**5'-3' exoribonuclease 1 (pcm), Drosophila melanogaster [E1JJR3]**

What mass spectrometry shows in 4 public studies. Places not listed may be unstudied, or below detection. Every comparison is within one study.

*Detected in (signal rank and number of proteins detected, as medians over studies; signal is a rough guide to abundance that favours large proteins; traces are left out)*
S2R+ cells  no. 1200 of 4200 (1 study)
prepupa  no. 4300 of 6900 (1 study)
testis  no. 3900 of 5700 (1 study)

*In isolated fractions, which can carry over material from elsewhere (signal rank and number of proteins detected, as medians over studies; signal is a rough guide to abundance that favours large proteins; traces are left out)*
Kc167 cells, nucleus  no. 1000 of 3600 (1 study)